Title: Saponin-released proteins from Plasmodium chabaudi-infected mouse red blood cells, acute phase [1-144 of 2016]

After streptolysin O had removed the red cell cytoplasm, infected mouse erythrocytes from the acute phase of a Plasmodium chabaudi chabaudi AS infection were treated with saponin. Saponin disrupts cholesterol-containing membranes, including the parasitophorous vacuole membrane around the parasite, so this fraction is enriched for vacuolar contents. It is a crude fraction from a serial extraction, so some carryover between compartments is expected.

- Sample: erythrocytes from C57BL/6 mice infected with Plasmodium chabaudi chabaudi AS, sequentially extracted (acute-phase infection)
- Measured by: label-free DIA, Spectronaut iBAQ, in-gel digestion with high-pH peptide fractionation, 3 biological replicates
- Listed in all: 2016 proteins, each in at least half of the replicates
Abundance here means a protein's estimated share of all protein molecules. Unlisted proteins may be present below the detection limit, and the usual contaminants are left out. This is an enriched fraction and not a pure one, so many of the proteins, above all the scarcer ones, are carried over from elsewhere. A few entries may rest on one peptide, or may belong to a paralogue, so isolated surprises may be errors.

PCHAS_0827000 (parasitophorous vacuolar protein 5, putative) from Plasmodium chabaudi: 130000 ppm; Hba (Hemoglobin subunit alpha) from Mus musculus: 72000 ppm; Mdh2 (Malate dehydrogenase, mitochondrial) from Mus musculus: 31000 ppm, usual location: mitochondrion; Fech (Ferrochelatase, mitochondrial) from Mus musculus: 22000 ppm, usual location: mitochondrion; Prdx3 (Thioredoxin-dependent peroxide reductase, mitochondrial) from Mus musculus: 20000 ppm, usual location: mitochondrion and cytoplasm; Hspa5 (Endoplasmic reticulum chaperone BiP) from Mus musculus: 18000 ppm, usual location: endoplasmic reticulum and melanosome; PCHAS_0901800 (thioredoxin-like mero protein, putative) from Plasmodium chabaudi: 18000 ppm; Hbb-b2 (Hemoglobin subunit beta-2) from Mus musculus: 17000 ppm; Eef1a1 (Elongation factor 1-alpha 1) from Mus musculus: 16000 ppm, usual location: cytoplasm and nucleus; PCHAS_1439300 (endoplasmin, putative) from Plasmodium chabaudi: 12000 ppm; Ftl1 (Ferritin light chain 1) from Mus musculus: 12000 ppm, usual location: cytoplasm and cytoplasmic vesicle; Hbb-b1 (Hemoglobin subunit beta-1) from Mus musculus: 11000 ppm; PCHAS_1344700 (L-lactate dehydrogenase, putative) from Plasmodium chabaudi: 11000 ppm; Hspd1 (60 kDa heat shock protein, mitochondrial) from Mus musculus: 11000 ppm, usual location: mitochondrion; Shmt2 (Serine hydroxymethyltransferase, mitochondrial) from Mus musculus: 9100 ppm, usual location: mitochondrion and cytoplasm; Ctse (Cathepsin E) from Mus musculus: 8600 ppm, usual location: endosome; PCHAS_0624800 (tryptophan-rich protein) from Plasmodium chabaudi: 8300 ppm; Hspa9 (Stress-70 protein, mitochondrial) from Mus musculus: 8100 ppm, usual location: mitochondrion and nucleus; Pdia3 (Protein disulfide-isomerase A3) from Mus musculus: 7500 ppm, usual location: endoplasmic reticulum and melanosome; Calr (Calreticulin) from Mus musculus: 7400 ppm, usual location: endoplasmic reticulum and cytoplasm; Cs (Citrate synthase, mitochondrial) from Mus musculus: 7300 ppm, usual location: mitochondrion; PCHAS_0416900 (high molecular weight rhoptry protein 3, putative) from Plasmodium chabaudi: 6900 ppm.
Gapdh (Glyceraldehyde-3-phosphate dehydrogenase) from Mus musculus: 6800 ppm, usual location: cytoplasm and cytosol; PCHAS_1412200 (M1-family alanyl aminopeptidase, putative) from Plasmodium chabaudi: 6700 ppm; PCHAS_1361800 (endoplasmic reticulum chaperone GRP170, putative) from Plasmodium chabaudi: 6000 ppm; Aldh2 (Aldehyde dehydrogenase, mitochondrial) from Mus musculus: 6000 ppm, usual location: mitochondrion; Hsp90b1 (Endoplasmin) from Mus musculus: 5900 ppm, usual location: endoplasmic reticulum and sarcoplasmic reticulum lumen; PCHAS_1321400 (aminopeptidase P, putative) from Plasmodium chabaudi: 5400 ppm; Got2 (Aspartate aminotransferase, mitochondrial) from Mus musculus: 5300 ppm, usual location: mitochondrion and cell membrane; Etfa (Electron transfer flavoprotein subunit alpha, mitochondrial) from Mus musculus: 5200 ppm, usual location: mitochondrion; PCHAS_0830500 (high molecular weight rhoptry protein 2, putative) from Plasmodium chabaudi: 4900 ppm; Aco2 (Aconitate hydratase, mitochondrial) from Mus musculus: 4800 ppm, usual location: mitochondrion; Rps27a (Ubiquitin-ribosomal protein eS31 fusion protein) from Mus musculus: 4500 ppm, detected in 2 of 3, usual location: cytoplasm and nucleus; Etfb (Electron transfer flavoprotein subunit beta) from Mus musculus: 4400 ppm, usual location: mitochondrion; Prdx2 (Peroxiredoxin-2) from Mus musculus: 4300 ppm, usual location: cytoplasm; Acaa2 (3-ketoacyl-CoA thiolase, mitochondrial) from Mus musculus: 4100 ppm, usual location: mitochondrion; Sod1 (Superoxide dismutase [Cu-Zn]) from Mus musculus: 3800 ppm, usual location: cytoplasm and nucleus; Rac1 (Ras-related C3 botulinum toxin substrate 1) from Mus musculus: 3800 ppm, usual location: cell membrane and melanosome; Gpx1 (Glutathione peroxidase 1) from Mus musculus: 3700 ppm, usual location: cytoplasm and mitochondrion; Dlst (Dihydrolipoyllysine-residue succinyltransferase component of 2-oxoglutarate dehydrogenase complex, mitochondrial) from Mus musculus: 3500 ppm, usual location: mitochondrion and nucleus; Fth1 (Ferritin heavy chain) from Mus musculus: 3400 ppm, usual location: cytoplasm and cytoplasmic vesicle; PCHAS_1401200 (fam-a protein) from Plasmodium chabaudi: 3000 ppm; PCHAS_0625900 (fam-a protein) from Plasmodium chabaudi: 3000 ppm; P4hb (Protein disulfide-isomerase) from Mus musculus: 3000 ppm, usual location: endoplasmic reticulum and melanosome.
PCHAS_1217200 (peptidyl-prolyl cis-trans isomerase, putative) from Plasmodium chabaudi: 2900 ppm; PCHAS_1402500 (cytoadherence linked asexual protein, putative) from Plasmodium chabaudi: 2900 ppm; Hspa8 (Heat shock cognate 71 kDa protein) from Mus musculus: 2900 ppm, usual location: cytoplasm and melanosome; Ppib (Peptidyl-prolyl cis-trans isomerase B) from Mus musculus: 2800 ppm, usual location: endoplasmic reticulum and melanosome; Pdia6 (Protein disulfide-isomerase A6) from Mus musculus: 2700 ppm, usual location: endoplasmic reticulum and cell membrane; Clpp (ATP-dependent Clp protease proteolytic subunit, mitochondrial) from Mus musculus: 2700 ppm, usual location: mitochondrion; Sod2 (Superoxide dismutase [Mn], mitochondrial) from Mus musculus: 2700 ppm, usual location: mitochondrion; Spta1 (Spectrin alpha chain, erythrocytic 1) from Mus musculus: 2700 ppm, usual location: cytoplasm and cytoskeleton; Adh5 (Alcohol dehydrogenase class-3) from Mus musculus: 2600 ppm, usual location: cytoplasm; Phb1 (Prohibitin 1) from Mus musculus: 2600 ppm, usual location: mitochondrion and nucleus; Apeh (Acylamino-acid-releasing enzyme) from Mus musculus: 2500 ppm, usual location: cytoplasm; Rps18 (Small ribosomal subunit protein uS13) from Mus musculus: 2500 ppm, usual location: cytoplasm; Ran (GTP-binding nuclear protein Ran) from Mus musculus: 2500 ppm, usual location: nucleus and cytoplasm; PCHAS_0307200 (serine repeat antigen 2, putative) from Plasmodium chabaudi: 2500 ppm; PCHAS_0831300 (merozoite surface protein 1) from Plasmodium chabaudi: 2400 ppm; Acadl (Long-chain specific acyl-CoA dehydrogenase, mitochondrial) from Mus musculus: 2400 ppm, usual location: mitochondrion; Acat1 (Acetyl-CoA acetyltransferase, mitochondrial) from Mus musculus: 2400 ppm, usual location: mitochondrion; Alas2 (5-aminolevulinate synthase, erythroid-specific, mitochondrial) from Mus musculus: 2400 ppm, usual location: mitochondrion; PCHAS_1353600 (MSP7-like protein) from Plasmodium chabaudi: 2300 ppm; Ppox (Protoporphyrinogen oxidase) from Mus musculus: 2300 ppm, usual location: mitochondrion; PCHAS_1013900 (60S ribosomal protein L14, putative) from Plasmodium chabaudi: 2300 ppm; PC000391.02.0 (Small ribosomal subunit protein uS2) from Plasmodium chabaudi: 2300 ppm, usual location: cytoplasm.
PCHAS_1356600 (elongation factor 1-gamma, putative) from Plasmodium chabaudi: 2200 ppm; Cpox (Oxygen-dependent coproporphyrinogen-III oxidase, mitochondrial) from Mus musculus: 2200 ppm, usual location: mitochondrion; PCHAS_0820600 (protein disulfide-isomerase PDI-Trans, putative) from Plasmodium chabaudi: 2200 ppm; Sptb (Spectrin beta chain, erythrocytic) from Mus musculus: 2100 ppm, usual location: cytoplasm and cytoskeleton; PCHAS_0307300 (serine repeat antigen 1, putative) from Plasmodium chabaudi: 2100 ppm; Blvrb (Flavin reductase (NADPH)) from Mus musculus: 2100 ppm, usual location: cytoplasm; Hspa2 (Heat shock-related 70 kDa protein 2) from Mus musculus: 2100 ppm, usual location: cytoplasm and cytoskeleton; PCHAS_0612800 (succinyl-CoA ligase, putative) from Plasmodium chabaudi: 2000 ppm; Epb41 (Protein 4.1) from Mus musculus: 2000 ppm, usual location: nucleus and cytoplasm; Idh3a (Isocitrate dehydrogenase [NAD] subunit alpha, mitochondrial) from Mus musculus: 2000 ppm, usual location: mitochondrion; PCHAS_0626100 (fam-a protein) from Plasmodium chabaudi: 2000 ppm; PCHAS_0814500 (elongation factor 1-beta, putative) from Plasmodium chabaudi: 1900 ppm; PCHAS_1101900 (merozoite surface protein 8, putative) from Plasmodium chabaudi: 1900 ppm; PCHAS_1445500 (merozoite surface protein 9, putative) from Plasmodium chabaudi: 1900 ppm; Alb (Albumin) from Mus musculus: 1800 ppm, usual location: secreted; PCHAS_0513700 (adenosine deaminase, putative) from Plasmodium chabaudi: 1800 ppm; PCHAS_0937500 (fam-a protein) from Plasmodium chabaudi: 1700 ppm; PCHAS_1367500 (lysine--tRNA ligase, putative) from Plasmodium chabaudi: 1700 ppm; Snca (Alpha-synuclein) from Mus musculus: 1700 ppm, usual location: cytoplasm and membrane; Pitrm1 (Presequence protease, mitochondrial) from Mus musculus: 1700 ppm, usual location: mitochondrion; Hyou1 (Hypoxia up-regulated protein 1) from Mus musculus: 1600 ppm, usual location: endoplasmic reticulum; PCHAS_1432700 (thioredoxin peroxidase 2, putative) from Plasmodium chabaudi: 1600 ppm.
PCHAS_1369800 (thioredoxin-related protein, putative) from Plasmodium chabaudi: 1600 ppm; Mpst (3-mercaptopyruvate sulfurtransferase) from Mus musculus: 1600 ppm, usual location: cytoplasm and mitochondrion; Fabp5 (Fatty acid-binding protein 5) from Mus musculus: 1600 ppm, usual location: cytoplasm and nucleus; Oat (Ornithine aminotransferase, mitochondrial) from Mus musculus: 1600 ppm, usual location: mitochondrion; PCHAS_1342000 (nucleoside-diphosphatase, putative) from Plasmodium chabaudi: 1600 ppm; PCHAS_1145300 (membrane associated histidine-rich protein 1a, putative) from Plasmodium chabaudi: 1500 ppm; Mthfd2 (Bifunctional methylenetetrahydrofolate dehydrogenase/cyclohydrolase, mitochondrial) from Mus musculus: 1500 ppm, usual location: mitochondrion; Trap1 (Heat shock protein 75 kDa, mitochondrial) from Mus musculus: 1500 ppm, usual location: mitochondrion; Tf (Serotransferrin) from Mus musculus: 1500 ppm, usual location: secreted; Glo1 (Lactoylglutathione lyase) from Mus musculus: 1500 ppm; Erp29 (Endoplasmic reticulum resident protein 29) from Mus musculus: 1500 ppm, usual location: endoplasmic reticulum and melanosome; Isg15 (Ubiquitin-like protein ISG15) from Mus musculus: 1500 ppm, usual location: cytoplasm and secreted; Fh (Fumarate hydratase, mitochondrial) from Mus musculus: 1500 ppm, usual location: mitochondrion and cytoplasm; Ces2c (Acylcarnitine hydrolase) from Mus musculus: 1500 ppm, usual location: microsome and endoplasmic reticulum; Gda (Guanine deaminase) from Mus musculus: 1500 ppm; PCHAS_0913000 (dipeptidyl aminopeptidase 1, putative) from Plasmodium chabaudi: 1400 ppm; PCHAS_1117000 (ribosomal protein L27a, putative) from Plasmodium chabaudi: 1400 ppm; Dld (Dihydrolipoyl dehydrogenase, mitochondrial) from Mus musculus: 1400 ppm, usual location: mitochondrion and nucleus; Rap1a (Ras-related protein Rap-1A) from Mus musculus: 1400 ppm, usual location: cell membrane and cell junction; Manf (Mesencephalic astrocyte-derived neurotrophic factor) from Mus musculus: 1300 ppm, usual location: secreted and endoplasmic reticulum; OAT (Ornithine aminotransferase) from Plasmodium chabaudi: 1300 ppm, usual location: cytoplasm; Dhrs4 (Dehydrogenase/reductase SDR family member 4) from Mus musculus: 1300 ppm, usual location: peroxisome.
Eno1 (Alpha-enolase) from Mus musculus: 1300 ppm, usual location: cytoplasm and cell membrane; PCHAS_1034700 (40S ribosomal protein S8e, putative) from Plasmodium chabaudi: 1300 ppm; Rps3 (Small ribosomal subunit protein uS3) from Mus musculus: 1200 ppm, usual location: cytoplasm and nucleus; PCHAS_1111000 (inositol-3-phosphate synthase, putative) from Plasmodium chabaudi: 1200 ppm; Pc (Pyruvate carboxylase, mitochondrial) from Mus musculus: 1200 ppm, usual location: mitochondrion; Ctsd (Cathepsin D) from Mus musculus: 1200 ppm, usual location: lysosome and melanosome; PCHAS_1306000 (thioredoxin peroxidase 1, putative) from Plasmodium chabaudi: 1200 ppm; Acss1 (Acetyl-coenzyme A synthetase 2-like, mitochondrial) from Mus musculus: 1200 ppm, usual location: mitochondrion; PCHAS_1452500 (serine hydroxymethyltransferase, putative) from Plasmodium chabaudi: 1100 ppm; PCHAS_0620300 (conserved protein, unknown function) from Plasmodium chabaudi: 1100 ppm; Ppif (Peptidyl-prolyl cis-trans isomerase F, mitochondrial) from Mus musculus: 1100 ppm, usual location: mitochondrion; Acadm (Medium-chain specific acyl-CoA dehydrogenase, mitochondrial) from Mus musculus: 1100 ppm, usual location: mitochondrion; PCHAS_1359800 (aconitate hydratase, putative) from Plasmodium chabaudi: 1100 ppm; Rpl7 (Large ribosomal subunit protein uL30) from Mus musculus: 1100 ppm, usual location: cytoplasm; Hadhb (Trifunctional enzyme subunit beta, mitochondrial) from Mus musculus: 1100 ppm, usual location: mitochondrion and endoplasmic reticulum; Prdx1 (Peroxiredoxin-1) from Mus musculus: 1100 ppm, usual location: cytoplasm; Rplp0 (Large ribosomal subunit protein uL10) from Mus musculus: 1100 ppm, usual location: nucleus and cytoplasm; PCHAS_1210900 (PRE-binding protein, putative) from Plasmodium chabaudi: 1100 ppm; PCHAS_1220000 (heat shock protein 110, putative) from Plasmodium chabaudi: 1000 ppm; Stxbp3 (Syntaxin-binding protein 3) from Mus musculus: 1000 ppm, usual location: cytoplasm and cytosol; Rpl27 (Large ribosomal subunit protein eL27) from Mus musculus: 1000 ppm, usual location: cytoplasm and cytosol; Acadvl (Very long-chain specific acyl-CoA dehydrogenase, mitochondrial) from Mus musculus: 1000 ppm, usual location: mitochondrion.
Tspan14 (Tetraspanin-14) from Mus musculus: 1000 ppm, usual location: cell membrane; Hsp90ab1 (Heat shock protein HSP 90-beta) from Mus musculus: 990 ppm, usual location: cytoplasm and melanosome; Eef2 (Elongation factor 2) from Mus musculus: 990 ppm, usual location: cytoplasm and nucleus; Rps14 (Small ribosomal subunit protein uS11) from Mus musculus: 950 ppm, usual location: cytoplasm and nucleus; PCHAS_1020200 (60S ribosomal protein L7-3, putative) from Plasmodium chabaudi: 940 ppm; C1qbp (Complement component 1 Q subcomponent-binding protein, mitochondrial) from Mus musculus: 930 ppm, usual location: mitochondrion and nucleus; PCHAS_1343400 (conserved protein, unknown function) from Plasmodium chabaudi: 930 ppm; Pck2 (Phosphoenolpyruvate carboxykinase [GTP], mitochondrial) from Mus musculus: 920 ppm, usual location: mitochondrion; PCHAS_1401700 (acyl-CoA synthetase, putative) from Plasmodium chabaudi: 910 ppm; Rpl22 (Large ribosomal subunit protein eL22) from Mus musculus: 910 ppm, usual location: cytoplasm; PC000295.02.0 (Adenosylhomocysteinase) from Plasmodium chabaudi: 900 ppm; Sdha (Succinate dehydrogenase [ubiquinone] flavoprotein subunit, mitochondrial) from Mus musculus: 900 ppm, usual location: mitochondrion.

Parasitophorous vacuolar protein 5 tops the list, and parasite secretory and invasion proteins such as endoplasmin, GRP170, the high molecular weight rhoptry proteins 2 and 3, and a cytoadherence-linked asexual protein are prominent. Many host mitochondrial and ER proteins (malate dehydrogenase 2, ferrochelatase, peroxiredoxin-3, citrate synthase, BiP, calreticulin) rank high. Mature red cells lack these organelles, so these proteins likely come from reticulocytes or contaminating white cells.